**trans-4,5-Epoxy-2(E)-decenal**

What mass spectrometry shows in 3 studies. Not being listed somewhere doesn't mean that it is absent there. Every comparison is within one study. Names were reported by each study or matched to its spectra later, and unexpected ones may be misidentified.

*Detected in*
larva (Danio rerio) — 1 study
fibroblasts (Homo sapiens) — 1 study
skeletal muscle (Mus musculus) — 1 study
soft tissue sarcoma (Mus musculus) — 1 study